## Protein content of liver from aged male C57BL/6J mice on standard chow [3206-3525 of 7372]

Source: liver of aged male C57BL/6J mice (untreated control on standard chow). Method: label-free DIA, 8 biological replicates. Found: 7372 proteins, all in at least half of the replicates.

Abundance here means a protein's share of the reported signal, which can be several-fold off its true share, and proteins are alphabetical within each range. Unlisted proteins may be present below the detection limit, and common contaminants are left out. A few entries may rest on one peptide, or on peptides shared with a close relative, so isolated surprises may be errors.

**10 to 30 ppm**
• Aak1 – AP2-associated protein kinase 1 [Q3UHJ0]
• Abcf3 – ATP-binding cassette sub-family F member 3 [Q8K268]
• Abhd16a – Phosphatidylserine lipase ABHD16A [Q9Z1Q2]
• Abi1 – Abl interactor 1 [Q8CBW3]
• Ablim1 – Actin-binding LIM protein 1 [Q8K4G5]
• Acyp2 – Acylphosphatase-2 [P56375]
• Ago3/Ago2/Ago1 – Protein argonaute-3 [Q8CJF9]
• Akt1s1 – Proline-rich AKT1 substrate 1 [Q9D1F4]
• Aldh18a1 – Delta-1-pyrroline-5-carboxylate synthase [Q9Z110]
• Alg10b – Dol-P-Glc:Glc(2)Man(9)GlcNAc(2)-PP-Dol alpha-1,2-glucosyltransferase [Q3UGP8]
• Alg12 – Dol-P-Man:Man(7)GlcNAc(2)-PP-Dol alpha-1,6-mannosyltransferase [Q8VDB2]
• Alkbh3 – Alpha-ketoglutarate-dependent dioxygenase alkB homolog 3 [Q8K1E6]
• Ankfy1 – Rabankyrin-5 [Q810B6]
• Ankrd17 – Ankyrin repeat domain-containing protein 17 [Q99NH0]
• Arglu1 – Arginine and glutamate-rich protein 1 [Q3UL36]
• Arhgap17 – Rho GTPase-activating protein 17 [Q3UIA2]
• Arhgdig – Rho GDP-dissociation inhibitor 3 [Q62160]
• Aspscr1 – Tether containing UBX domain for GLUT4 [Q8VBT9]
• Ate1 – Arginyl-tRNA--protein transferase 1 [Q9Z2A5]
• Atp6v1d – V-type proton ATPase subunit D [P57746]
• Bad – Bcl2-associated agonist of cell death [Q61337]
• Baiap2l1 – BAR/IMD domain-containing adapter protein 2-like 1 [Q9DBJ3]
• Bcat2 – Branched-chain-amino-acid aminotransferase, mitochondrial [O35855]
• C2cd2l – Phospholipid transfer protein C2CD2L [Q80X80]
• C8b – Complement component C8 beta chain [Q8BH35]
• Camk2d – Calcium/calmodulin-dependent protein kinase type II subunit delta [Q6PHZ2]
• Camp – Cathelicidin antimicrobial peptide [P51437]
• Cbr3 – Carbonyl reductase [NADPH] 3 [Q8K354]
• Cd2ap – CD2-associated protein [Q9JLQ0]
• Cd302 – CD302 antigen [Q9DCG2]
• Cd5l – CD5 antigen-like [Q9QWK4]
• Cdc42ep4 – Cdc42 effector protein 4 [Q9JM96]
• Cdk14/Cdk1/Cdk4/… – Cyclin-dependent kinase 14 [O35495]
• Cdkal1 – Threonylcarbamoyladenosine tRNA methylthiotransferase [Q91WE6]
• Cert1 – Ceramide transfer protein [Q9EQG9]
• Chmp1a – Charged multivesicular body protein 1a [Q921W0]
• Chmp2b – Charged multivesicular body protein 2b [Q8BJF9]
• Chrna4 – Neuronal acetylcholine receptor subunit alpha-4 [O70174]
• Ciao2b – Cytosolic iron-sulfur assembly component 2B [Q9D187]
• Ckap5 – Cytoskeleton-associated protein 5 [A2AGT5]
• Cldn1 – Claudin-1 [O88551]
• Clec16a – Protein CLEC16A [Q80U30]
• Clns1a – Methylosome subunit pICln [Q61189]
• Cmtm4 – CKLF-like MARVEL transmembrane domain-containing protein 4 [Q8CJ61]
• Cnn1 – Calponin-1 [Q08091]
• Cnpy4 – Protein canopy homolog 4 [Q8BQ47]
• Cog6 – Conserved oligomeric Golgi complex subunit 6 [Q8R3I3]
• Col8a2 – Collagen alpha-2(VIII) chain [P25318]
• Copz2 – Coatomer subunit zeta-2 [Q9JHH9]
• Cox11 – Cytochrome c oxidase assembly protein COX11, mitochondrial [Q6P8I6]
• Cox15 – Heme A synthase COX15 [Q8BJ03]
• Cpn1 – Carboxypeptidase N catalytic chain [Q9JJN5]
• Cpsf7 – Cleavage and polyadenylation specificity factor subunit 7 [Q8BTV2]
• Crocc – Rootletin [Q8CJ40]
• Csnk1d – Casein kinase I isoform delta [Q9DC28]
• Csrp2 – Cysteine and glycine-rich protein 2 [P97314]
• Cst3 – Cystatin-C [P21460]
• Ctbp1/Ctbp2 – C-terminal-binding protein 1 [O88712]
• Cul3 – Cullin-3 [Q9JLV5]
• Dcun1d1 – DCN1-like protein 1 [Q9QZ73]
• Dhx36 – ATP-dependent DNA/RNA helicase DHX36 [Q8VHK9]
• Dhx8/Dhx15 – ATP-dependent RNA helicase DHX8 [A2A4P0]
• Diaph2 – Protein diaphanous homolog 2 [O70566]
• Dpp9 – Dipeptidyl peptidase 9 [Q8BVG4]
• Dst – Dystonin [Q91ZU6]
• Edc4 – Enhancer of mRNA-decapping protein 4 [Q3UJB9]
• Ehd2 – EH domain-containing protein 2 [Q8BH64]
• Eif1ax – Eukaryotic translation initiation factor 1A, X-chromosomal [Q8BMJ3]
• Eipr1 – EARP and GARP complex-interacting protein 1 [Q8K0G5]
• Eno3 – Beta-enolase [P21550]
• Enpp3 – Ectonucleotide pyrophosphatase/phosphodiesterase family member 3 [Q6DYE8]
• Epb41l1 – Band 4.1-like protein 1 [Q9Z2H5]
• Exoc7 – Exocyst complex component 7 [O35250]
• Exosc6 – Exosome complex component MTR3 [Q8BTW3]
• Exosc8 – Exosome complex component RRP43 [Q9D753]
• Exosc9 – Exosome complex component RRP45 [Q9JHI7]
• Faf1 – FAS-associated factor 1 [P54731]
• Fam3c – Protein FAM3C [Q91VU0]
• Fam83h – Protein FAM83H [Q148V8]
• Fbxo7 – F-box only protein 7 [Q3U7U3]
• Fcho2 – F-BAR domain only protein 2 [Q3UQN2]
• Fkbp15 – FK506-binding protein 15 [Q6P9Q6]
• Flnc – Filamin-C [Q8VHX6]
• Fmo4 – Dimethylaniline monooxygenase [N-oxide-forming] 4 [Q8VHG0]
• Focad – Focadhesin [A2AKG8]
• Fuom – Fucose mutarotase [Q8R2K1]
• Gatm – Glycine amidinotransferase, mitochondrial [Q9D964]
• Gigyf2 – GRB10-interacting GYF protein 2 [Q6Y7W8]
• Gpat4 – Glycerol-3-phosphate acyltransferase 4 [Q8K2C8]
• Grsf1 – G-rich sequence factor 1 [Q8C5Q4]
• Gsk3b – Glycogen synthase kinase-3 beta [Q9WV60]
• Gstp2 – Glutathione S-transferase P 2 [P46425]
• Gtf3c4 – General transcription factor 3C polypeptide 4 [Q8BMQ2]
• H1-1 – Histone H1.1 [P43275]
• H2-Ab1 – H-2 class II histocompatibility antigen, A-Q beta chain [P06342]
• H2ac21 – Histone H2A type 2-B [Q64522]
• Hbs1l – HBS1-like protein [Q69ZS7]
• Hccs – Holocytochrome c-type synthase [P53702]
• Hectd1 – E3 ubiquitin-protein ligase HECTD1 [Q69ZR2]
• Hip1r – Huntingtin-interacting protein 1-related protein [Q9JKY5]
• Hook3 – Protein Hook homolog 3 [Q8BUK6]
• Hpcal1 – Hippocalcin-like protein 1 [P62748]
• Htt – Huntingtin [P42859]
• Igfbp7 – Insulin-like growth factor-binding protein 7 [Q61581]
• Ik – Protein Red [Q9Z1M8]
• Inpp5f – Phosphatidylinositide phosphatase SAC2 [Q8CDA1]
• Insr – Insulin receptor [P15208]
• Irgq – Immunity-related GTPase family Q protein [Q8VIM9]
• Isoc2b – Isochorismatase domain-containing protein 2B [Q9DCC7]
• Kif5a/Kif5b – Kinesin heavy chain isoform 5A [P33175]
• Kpna2 – Importin subunit alpha-1 [P52293]
• Lamtor2 – Ragulator complex protein LAMTOR2 [Q9JHS3]
• Lamtor3 – Ragulator complex protein LAMTOR3 [O88653]
• Lcat – Phosphatidylcholine-sterol acyltransferase [P16301]
• Ldlrap1 – Low density lipoprotein receptor adapter protein 1 [Q8C142]
• Lgals3 – Galectin-3 [P16110]
• Lgalsl – Galectin-related protein [Q8VED9]
• Lias – Lipoyl synthase, mitochondrial [Q99M04]
• Lpgat1 – Acyl-CoA:lysophosphatidylglycerol acyltransferase 1 [Q91YX5]
• Lrba – Lipopolysaccharide-responsive and beige-like anchor protein [Q9ESE1]
• Lrch1 – Leucine-rich repeat and calponin homology domain-containing protein 1 [P62046]
• Lrrc57 – Leucine-rich repeat-containing protein 57 [Q9D1G5]
• Lsm2 – U6 snRNA-associated Sm-like protein LSm2 [O35900]
• Ltn1 – E3 ubiquitin-protein ligase listerin [Q6A009]
• Luc7l3 – Luc7-like protein 3 [Q5SUF2]
• Lzic – Protein LZIC [Q8K3C3]
• Maip1 – m-AAA protease-interacting protein 1, mitochondrial [Q8BHE8]
• Map1lc3a/Map1lc3b – Microtubule-associated protein 1 light chain 3 alpha [Q91VR7]
• Map2k3/Map2k6 – Dual specificity mitogen-activated protein kinase kinase 3 [O09110]
• Marchf5 – E3 ubiquitin-protein ligase MARCHF5 [Q3KNM2]
• Mcrip2 – MAPK regulated corepressor interacting protein 2 [Q9CQB2]
• Mcu – Calcium uniporter protein, mitochondrial [Q3UMR5]
• Mgat1 – Alpha-1,3-mannosyl-glycoprotein 2-beta-N-acetylglucosaminyltransferase [P27808]
• Mib1 – E3 ubiquitin-protein ligase MIB1 [Q80SY4]
• Mid1ip1 – Mid1-interacting protein 1 [Q9CQ20]
• Mindy3 – Ubiquitin carboxyl-terminal hydrolase MINDY-3 [Q9CV28]
• Mocs2 – Molybdopterin synthase sulfur carrier subunit [Q9Z224]
• Mrpl17 – Large ribosomal subunit protein bL17m [Q9D8P4]
• Mrpl30 – Large ribosomal subunit protein uL30m [Q9D7N6]
• Mrpl55 – Large ribosomal subunit protein mL55 [Q9CZ83]
• Msi2 – RNA-binding protein Musashi homolog 2 [Q920Q6]
• Mtor – Serine/threonine-protein kinase mTOR [Q9JLN9]
• Mtres1 – Mitochondrial transcription rescue factor 1 [Q9CQF4]
• Myo1e – Unconventional myosin-Ie [E9Q634]
• Naa11/Naa10 – N-alpha-acetyltransferase 11 [Q3UX61]
• Naa35 – N-alpha-acetyltransferase 35, NatC auxiliary subunit [Q6PHQ8]
• Necap2 – Adaptin ear-binding coat-associated protein 2 [Q9D1J1]
• Nfib – Nuclear factor 1 B-type [P97863]
• Niban1 – Protein Niban 1 [Q3UW53]
• Nop16 – Nucleolar protein 16 [Q9CPT5]
• Nr3c1 – Glucocorticoid receptor [P06537]
• Nt5e – 5'-nucleotidase [Q61503]
• Nub1 – NEDD8 ultimate buster 1 [P54729]
• Nudcd1 – NudC domain-containing protein 1 [Q6PIP5]
• Nudt16 – U8 snoRNA-decapping enzyme [Q6P3D0]
• Nudt8 – Mitochondrial coenzyme A diphosphatase NUDT8 [Q9CR24]
• Nup35 – Nucleoporin NUP35 [Q8R4R6]
• Nup50 – Nuclear pore complex protein Nup50 [Q9JIH2]
• Nup98 – Nuclear pore complex protein Nup98-Nup96 [Q6PFD9]
• Ogn – Mimecan [Q62000]
• Osbpl11 – Oxysterol-binding protein-related protein 11 [Q8CI95]
• Osbpl8 – Oxysterol-binding protein-related protein 8 [B9EJ86]
• Otulin – Ubiquitin thioesterase otulin [Q3UCV8]
• Oxct1 – Succinyl-CoA:3-ketoacid coenzyme A transferase 1, mitochondrial [Q9D0K2]
• Oxr1 – Oxidation resistance protein 1 [Q4KMM3]
• P01644 – Ig kappa chain V-V region HP R16.7
• P18528 – Ig heavy chain V region 6.96
• Pafah1b3 – Platelet-activating factor acetylhydrolase IB subunit alpha1 [Q61205]
• Pcnt – Pericentrin [P48725]
• Pde12 – 2',5'-phosphodiesterase 12 [Q3TIU4]
• Pelo – Protein pelota homolog [Q80X73]
• Pex12 – Peroxisome assembly protein 12 [Q8VC48]
• Pggt1b – Geranylgeranyl transferase type-1 subunit beta [Q8BUY9]
• Phf5a – PHD finger-like domain-containing protein 5A [P83870]
• Pi4ka – Phosphatidylinositol 4-kinase alpha [E9Q3L2]
• Pigs – GPI-anchor transamidase component PIGS [Q6PD26]
• Pik3cb – Phosphatidylinositol 4,5-bisphosphate 3-kinase catalytic subunit beta isoform [Q8BTI9]
• Pin1 – Peptidyl-prolyl cis-trans isomerase NIMA-interacting 1 [Q9QUR7]
• Pla2g6 – 85/88 kDa calcium-independent phospholipase A2 [P97819]
• Plch1 – 1-phosphatidylinositol 4,5-bisphosphate phosphodiesterase eta-1 [Q4KWH5]
• Plrg1 – Pleiotropic regulator 1 [Q922V4]
• Pltp – Phospholipid transfer protein [P55065]
• Pml – Protein PML [Q60953]
• Pnkp – Bifunctional polynucleotide phosphatase/kinase [Q9JLV6]
• Pnn – Pinin [O35691]
• Pnpla8 – Calcium-independent phospholipase A2-gamma [Q8K1N1]
• Poldip3 – Polymerase delta-interacting protein 3 [Q8BG81]
• Polr2b – DNA-directed RNA polymerase II subunit RPB2 [Q8CFI7]
• Polr2h – DNA-directed RNA polymerases I, II, and III subunit RPABC3 [Q923G2]
• Ppm1f – Protein phosphatase 1F [Q8CGA0]
• Ppm1g – Protein phosphatase 1G [Q61074]
• Ppm1k – Protein phosphatase Mn(2+)-dependent 1K [Q8BXN7]
• Ppme1 – Protein phosphatase methylesterase 1 [Q8BVQ5]
• Ppp1cc – Serine/threonine-protein phosphatase PP1-gamma catalytic subunit [P63087]
• Ppp2r5e – Serine/threonine-protein phosphatase 2A 56 kDa regulatory subunit epsilon isoform [Q61151]
• Pqbp1 – Polyglutamine-binding protein 1 [Q91VJ5]
• Prkacb – cAMP-dependent protein kinase catalytic subunit beta [P68181]
• Prpf38a – Pre-mRNA-splicing factor 38A [Q4FK66]
• Psip1 – PC4 and SFRS1-interacting protein [Q99JF8]
• Psme3ip1 – PSME3-interacting protein [Q91WE2]
• Psmg1 – Proteasome assembly chaperone 1 [Q9JK23]
• Pspc1/Nono – Paraspeckle component 1 [Q8R326]
• Psph – Phosphoserine phosphatase [Q99LS3]
• Ptk2 – Focal adhesion kinase 1 [P34152]
• Ptpn1 – Tyrosine-protein phosphatase non-receptor type 1 [P35821]
• Pxn – Paxillin [Q8VI36]
• Q6PIU9 – Uncharacterized protein FLJ45252 homolog
• Q91Z58 – Uncharacterized protein C6orf132 homolog
• Q9CRC3 – UPF0235 protein C15orf40 homolog
• Rab22a/Rab31 – Ras-related protein Rab-22A [P35285]
• Rab3gap2 – Rab3 GTPase-activating protein non-catalytic subunit [Q8BMG7]
• Rab5if – GEL complex subunit OPTI [Q9CQT9]
• Rab8b – Ras-related protein Rab-8B [P61028]
• Rad21 – Double-strand-break repair protein rad21 homolog [Q61550]
• Rae1 – mRNA export factor [Q8C570]
• Rai14 – Ankycorbin [Q9EP71]
• Ranbp10 – Ran-binding protein 10 [Q6VN19]
• Rap2b/Rap2a/Rap2c – Ras-related protein Rap-2b [P61226]
• Rars2 – Probable arginine--tRNA ligase, mitochondrial [Q3U186]
• Rasal3 – RAS protein activator like-3 [Q8C2K5]
• Rbfox2 – RNA binding protein fox-1 homolog 2 [Q8BP71]
• Rcn1 – Reticulocalbin-1 [Q05186]
• Rex1bd – Required for excision 1-B domain-containing protein [Q9CYZ6]
• Ripk1 – Receptor-interacting serine/threonine-protein kinase 1 [Q60855]
• Rmnd1 – Required for meiotic nuclear division protein 1 homolog [Q8CI78]
• Rnaset2a/Rnaset2b – Ribonuclease T2-A [C0HKG5]
• Rnf13 – E3 ubiquitin-protein ligase RNF13 [O54965]
• Rnf213 – E3 ubiquitin-protein ligase RNF213 [E9Q555]
• Rnf5 – E3 ubiquitin-protein ligase RNF5 [O35445]
• Rpa1 – Replication protein A 70 kDa DNA-binding subunit [Q8VEE4]
• Rpe – Ribulose-phosphate 3-epimerase [Q8VEE0]
• Rusf1 – RUS family member 1 [Q91W34]
• S100a10 – Protein S100-A10 [P08207]
• S100a6 – Protein S100-A6 [P14069]
• Sart3 – Spliceosome associated factor 3, U4/U6 recycling protein [Q9JLI8]
• Scamp4 – Secretory carrier-associated membrane protein 4 [Q9JKV5]
• Scfd2 – Sec1 family domain-containing protein 2 [Q8BTY8]
• Septin8 – Septin-8 [Q8CHH9]
• Serf2 – Small EDRK-rich factor 2 [P84102]
• Serhl – Serine hydrolase-like protein [Q9EPB5]
• Serpinf1 – Pigment epithelium-derived factor [P97298]
• Sf3a2 – Splicing factor 3A subunit 2 [Q62203]
• Slc27a4 – Long-chain fatty acid transport protein 4 [Q91VE0]
• Slc30a1 – Proton-coupled zinc antiporter SLC30A1 [Q60738]
• Slc30a7 – Zinc transporter 7 [Q9JKN1]
• Slc35d1 – Nucleotide sugar transporter SLC35D1 [A2AKQ0]
• Slco1a6 – Solute carrier organic anion transporter family member 1A6 [Q99J94]
• Slk – STE20-like serine/threonine-protein kinase [O54988]
• Smarcb1 – SWI/SNF-related matrix-associated actin-dependent regulator of chromatin subfamily B member 1 [Q9Z0H3]
• Smarcc1/Smarcc2 – SWI/SNF complex subunit SMARCC1 [P97496]
• Smarcd2 – SWI/SNF-related matrix-associated actin-dependent regulator of chromatin subfamily D member 2 [Q99JR8]
• Smpd2 – Sphingomyelin phosphodiesterase 2 [O70572]
• Snx27 – Sorting nexin-27 [Q3UHD6]
• Snx4 – Sorting nexin-4 [Q91YJ2]
• Spart – Spartin [Q8R1X6]
• Src/Hck/Lyn/… – Proto-oncogene tyrosine-protein kinase Src [P05480]
• Srxn1 – Sulfiredoxin-1 [Q9D975]
• Ssu72 – RNA polymerase II subunit A C-terminal domain phosphatase SSU72 [Q9CY97]
• St3gal1 – CMP-N-acetylneuraminate-beta-galactosamide-alpha-2,3-sialyltransferase 1 [P54751]
• Stab2 – Stabilin-2 [Q8R4U0]
• Stat2 – Signal transducer and activator of transcription 2 [Q9WVL2]
• Stk24/Stk25 – Serine/threonine-protein kinase 24 [Q99KH8]
• Strn – Striatin [O55106]
• Stx17 – Syntaxin-17 [Q9D0I4]
• Sumo1 – Small ubiquitin-related modifier 1 [P63166]
• Taok3 – Serine/threonine-protein kinase TAO3 [Q8BYC6]
• Tapt1 – Transmembrane anterior posterior transformation protein 1 [Q4VBD2]
• Tatdn1 – Deoxyribonuclease TATDN1 [Q6P8M1]
• Tax1bp3 – Tax1-binding protein 3 [Q9DBG9]
• Tbc1d17 – TBC1 domain family member 17 [Q8BYH7]
• Tcerg1 – Transcription elongation regulator 1 [Q8CGF7]
• Tcof1 – Treacle protein [O08784]
• Tet2 – Methylcytosine dioxygenase TET2 [Q4JK59]
• Thumpd1 – THUMP domain-containing protein 1 [Q99J36]
• Thyn1 – Thymocyte nuclear protein 1 [Q91YJ3]
• Timm21 – Mitochondrial import inner membrane translocase subunit Tim21 [Q8CCM6]
• Timm8b – Mitochondrial import inner membrane translocase subunit Tim8 B [P62077]
• Tm6sf2 – Transmembrane 6 superfamily member 2 [Q8R1J1]
• Tma7 – Translation machinery-associated protein 7 [Q8K003]
• Tmem106b – Transmembrane protein 106B [Q80X71]
• Tmem230 – Transmembrane protein 230 [Q8CIB6]
• Tmem70 – Transmembrane protein 70, mitochondrial [Q921N7]
• Tmlhe – Trimethyllysine dioxygenase, mitochondrial [Q91ZE0]
• Tmx4 – Thioredoxin-related transmembrane protein 4 [Q8C0L0]
• Tnpo2 – Transportin-2 [Q99LG2]
• Tra2a – Transformer-2 protein homolog alpha [Q6PFR5]
• Tradd – Tumor necrosis factor receptor type 1-associated DEATH domain protein [Q3U0V2]
• Trappc11 – Trafficking protein particle complex subunit 11 [B2RXC1]
• Trappc12 – Trafficking protein particle complex subunit 12 [Q8K2L8]
• Trappc2l – Trafficking protein particle complex subunit 2-like protein [Q9JME7]
• Trappc3 – Trafficking protein particle complex subunit 3 [O55013]
• Trappc4 – Trafficking protein particle complex subunit 4 [Q9ES56]
• Trim14 – Tripartite motif-containing protein 14 [Q8BVW3]
• Triobp – TRIO and F-actin-binding protein [Q99KW3]
• Trmt10c – tRNA methyltransferase 10 homolog C [Q3UFY8]
• Trnt1 – CCA tRNA nucleotidyltransferase 1, mitochondrial [Q8K1J6]
• Tspan4 – Tetraspanin-4 [Q9DCK3]
• Ttc39b – Tetratricopeptide repeat protein 39B [Q8BYY4]
• Txlna – Alpha-taxilin [Q6PAM1]
• Tysnd1 – Peroxisomal leader peptide-processing protease [Q9DBA6]
• Uba6 – Ubiquitin-like modifier-activating enzyme 6 [Q8C7R4]
• Ubqln4 – Ubiquilin-4 [Q99NB8]
• Usp15 – Ubiquitin carboxyl-terminal hydrolase 15 [Q8R5H1]
• Usp19 – Ubiquitin carboxyl-terminal hydrolase 19 [Q3UJD6]
• Usp39 – Ubiquitin carboxyl-terminal hydrolase 39 [Q3TIX9]
• Vipas39 – Spermatogenesis-defective protein 39 homolog [Q8BGQ1]
• Vma22 – Vacuolar ATPase assembly protein VMA22 [Q8VE99]
• Vps11 – Vacuolar protein sorting-associated protein 11 homolog [Q91W86]
• Vps16 – Vacuolar protein sorting-associated protein 16 homolog [Q920Q4]
• Vps28 – Vacuolar protein sorting-associated protein 28 homolog [Q9D1C8]
• Vps35l – VPS35 endosomal protein-sorting factor-like [Q8BWQ6]
• Vps45 – Vacuolar protein sorting-associated protein 45 [P97390]
• Washc2 – WASH complex subunit 2 [Q6PGL7]
• Washc4 – WASH complex subunit 4 [Q3UMB9]
• Wasl – Actin nucleation-promoting factor WASL [Q91YD9]
• Wbp11 – WW domain-binding protein 11 [Q923D5]
• Wfs1 – Wolframin [P56695]
• Xpot – Exportin-T [Q9CRT8]
• Yes1 – Tyrosine-protein kinase Yes [Q04736]
• Zdhhc5 – Palmitoyltransferase ZDHHC5 [Q8VDZ4]